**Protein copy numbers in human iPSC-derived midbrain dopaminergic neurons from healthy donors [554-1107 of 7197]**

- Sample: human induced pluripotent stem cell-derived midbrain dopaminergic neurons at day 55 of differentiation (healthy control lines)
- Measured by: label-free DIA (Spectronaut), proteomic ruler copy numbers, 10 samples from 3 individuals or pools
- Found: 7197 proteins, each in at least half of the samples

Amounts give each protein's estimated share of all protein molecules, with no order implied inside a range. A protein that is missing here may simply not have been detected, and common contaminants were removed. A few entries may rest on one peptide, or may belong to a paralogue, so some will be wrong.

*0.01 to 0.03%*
- AASDHPPT
- ACAT1
- ACO2
- ACTR3
- ACYP2
- AK4
- AK5
- ALDH2
- ALDH7A1
- ALDH9A1
- ALDOC
- ALKBH2
- ALYREF
- AP2M1
- APEX1
- API5
- ARF5
- ARF6
- ARL8A
- ARPC2
- ARPC5L
- ATAT1
- ATP1B3
- ATP5F1D
- ATP5PB
- ATP5PD
- ATP6V1A
- ATP6V1B2
- BLVRA
- BSG
- BUB3
- BZW1
- C1QBP
- CAND1
- CAP1
- CAP2
- CAPNS1
- CAPZA1
- CAPZB
- CASP3
- CBR3
- CBX1
- CCS
- CCT6B
- CD200
- CD59
- CD63
- CDIPT
- CDV3
- CENPV
- CENPVL1/CENPVL2
- CEP112
- CHCHD3
- CHMP1A
- CHMP1B
- CHMP4B
- CHMP5
- CLNS1A
- CLTA
- CLTB
- CLTC
- CLU
- CMBL
- CMPK1
- CNDP2
- CNN3
- CNP
- CNRIP1
- COPS8
- COPZ1
- CORO1C
- COX5A
- CTBP1
- CYB5B
- CYC1
- CZIB
- DARS1
- DCTN3
- DDX1
- DDX5
- DECR1
- DECR2
- DEK
- DENR
- DHCR24
- DHCR7
- DHX15
- DHX9
- DLD
- DLST
- DNAJB1
- DPM1
- DPM3
- DRAP1
- DYNC1LI1
- DYNLT1
- ECH1
- ECHS1
- EDF1
- EEF1A2
- EEF1D
- EEF1E1
- EFNB3
- EIF1
- EIF2S1
- EIF3K
- EIF4A2
- EIF4A3
- EIF4H
- EIF5
- EIF6
- ENSA
- EPHX1
- ERG28
- ERLIN2
- ERO1A
- ERP44
- ETFA
- EZR
- FAHD1
- FAM241B
- FBLL1
- FH
- FHL1
- FIS1
- FKBP4
- FTH1
- GABARAPL1
- GABARAPL2
- GANAB
- GATD3
- GCA
- GCSH
- GET3
- GLRX
- GLRX3
- GLUD1
- GM2A
- GMFB
- GNA11
- GNAI1
- GNAI3
- GNG12
- GNG2
- GNPDA1
- GOT1
- GRHPR
- GSN
- GSTA4
- GTF2A2
- H1-4
- HACD3
- HADH
- HAGH
- HDAC2
- HINT2
- HINT3
- HM13
- HMGN1
- HNRNPDL
- HNRNPF
- HNRNPH2
- HNRNPR
- HNRNPUL2
- HRAS
- HSPA4
- HSPA9
- HSPB1
- IER3IP1
- IGF2BP2
- IGF2BP3
- ILF3
- IMMT
- IMPDH2
- IRGQ
- JPT2
- KHSRP
- KIF5C
- KLC1
- KLC4
- KPNB1
- KRAS
- LAMP2
- LAMTOR1
- LAMTOR4
- LANCL1
- LIN7A
- LMAN2
- LRRC47
- LSAMP
- LSM2
- LUC7L2
- LYPLA1
- LYPLA2
- MAP2
- MAP2K1
- MAPRE3
- MAT2A
- MDK
- MESD
- MGST3
- MICOS13
- MIEN1
- MLEC
- MOB4
- MVD
- MYG1
- NAGK
- NAP1L1
- NAPA
- NARS1
- NCALD
- NDUFA13
- NDUFA2
- NDUFA5
- NDUFA8
- NDUFAF3
- NDUFB1
- NDUFB10
- NDUFB11
- NDUFB3
- NDUFB4
- NDUFC2
- NDUFS5
- NDUFS6
- NDUFS7
- NEFM
- NIPSNAP2
- NIT1
- NOVA1
- NPC2
- NPEPPS
- NSDHL
- NSFL1C
- NUDC
- NUDCD2
- NUDT2
- NUDT21
- NUDT3
- NUDT5
- OXSR1
- PABPC1
- PAFAH1B1
- PALM
- PCBD1
- PCNP
- PCYOX1
- PDCD5
- PDCD6
- PDHB
- PFDN6
- PFKL
- PGM2L1
- PGRMC2
- PHF5A
- PIN4
- PITHD1
- PITPNB
- PLGRKT
- PLPBP
- PMVK
- POLR2L
- PPIH
- PPP1CA
- PPP1CB
- PPP1R14B
- PPP1R7
- PRKAR2B
- PRKRA
- PRMT1
- PRPF19
- PRPS1
- PRXL2A
- PSAT1
- PSIP1
- PSMA3
- PSMB4
- PSMC1
- PSMC3
- PSMC4
- PSMC5
- PSMD11
- PSMD12
- PSMD13
- PSMD14
- PSMD4
- PSMD6
- PSME2
- PSPC1
- PTBP1
- PTPA
- QDPR
- RAB10
- RAB14
- RAB21
- RAB33A
- RAB3C
- RAB40C
- RAB5A
- RAB8A
- RALA
- RBBP4
- RBBP7
- RBBP9
- RBM14
- RBX1
- RCC1
- RCN2
- RDX
- REEP5
- RHEB
- RIDA
- RNF7
- RNH1
- RNPS1
- RPL21
- RPL28
- RPL36A/RPL36AL
- RPL5
- RPLP0
- RPN1
- RPS23
- RPS24
- RPS27
- RTCB
- RTL8A
- RTN1
- RTN3
- RTRAF
- RUFY3
- S100A10
- SAE1
- SAMM50
- SAR1B
- SARS1
- SCCPDH
- SEC11A
- SELENOF
- SEPTIN2
- SEPTIN3
- SEPTIN5
- SEPTIN9
- SERPINH1
- SF3B6
- SFXN3
- SH3GL1
- SHMT2
- SKP1
- SLC25A22
- SLC25A24
- SLC25A6
- SLIRP
- SMIM20
- SNCA
- SNRNP70
- SNRPA
- SNRPC
- SNRPF
- SNX3
- SPCS3
- SRM
- SRSF10
- SRSF8
- SSB
- SSR1
- STRBP
- STX7
- STXBP1
- SUCLA2
- SUGT1
- SUPT4H1
- SYNCRIP
- TAF15
- TARDBP
- TFAM
- THYN1
- TIA1
- TIMM13
- TIPRL
- TMA7
- TMED10
- TMED2
- TMED4
- TMED9
- TMEM258
- TMEM263
- TMEM33
- TMEM43
- TMEM65
- TMPO
- TMSB10
- TMX1
- TOMM20
- TPM2
- TPPP
- TRA2B
- TRIM28
- TSN
- TSPAN3
- TXNDC12
- TXNL1
- U2AF2
- UBA2
- UBE2D1
- UBE2K
- UBL5
- UFC1
- UGP2
- UQCRB
- UQCRC1
- USP14
- USP5
- VAMP2
- VAPB
- VAT1L
- VKORC1
- VMA21
- VPS25
- VPS29
- VPS35
- VSNL1
- VTA1
- WDR1
- WDR77
- WDR82
- XRCC5
- YKT6
- ZNF706

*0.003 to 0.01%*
- ABHD10
- ACADM
- ACP2
- ACTN1
- AGK
- ANP32B
- AP1M1
- ARL2
- ATIC
- ATP6V1D
- ATP6V1G2
- ATXN10
- BPNT1
- CDK16
- CELF1
- CGGBP1
- CHMP2A
- COA6
- COPS4
- COPS7B
- CORO1A
- CPNE1
- CPNE3
- DCLK1
- DCTN4
- DCTN5
- DCTN6
- DCXR
- DDC
- DLAT
- DNAJA2
- DNAJB11
- DNAJC19
- DPCD
- DR1
- DUSP3
- DYNC1LI2
- ECI1
- EIF3F
- ELAVL3
- ENAH
- ERGIC1
- ETF1
- ETHE1
- FARSB
- FUS
- G6PD
- GAR1
- GARS1
- GMPPB
- GNG3
- GNS
- GSK3B
- HADHA
- HARS1
- HEBP1
- HNRNPAB
- HNRNPLL
- HPCAL4
- HYOU1
- IDH3A
- IST1
- KGD4
- LAMTOR2
- LAMTOR5
- LSM1
- LYRM2
- LZIC
- MAP1A
- MAP6
- MAPK3
- MAT2B
- MCRIP1
- ME2
- MPC2
- MSI1
- MSN
- NAGA
- NAXE
- NCBP2
- NCS1
- NDRG4
- NDUFA6
- NDUFA7
- NDUFS3
- NUDT16
- NUDT16L1
- OXCT1
- PAK2
- PAXX
- PBDC1
- PCNA
- PDE6D
- PIN1
- PLBD2
- PPP2CB
- PPP2R1B
- PSMD3
- PSMD9
- QPRT
- RAB6B
- RAP2A
- RBM4
- RHOC
- RPRD1B
- RPS15
- SCP2
- SEC22B
- SEPTIN11
- SNRNP40
- SNRPE
- SRC
- SSR4
- STRAP
- SURF4
- SVBP
- SYT1
- TFG
- TICAM2/TMED7
- TMX4
- TP53I11
- TRA2A
- TRAPPC3
- TUBB4A
- VBP1
- VKORC1L1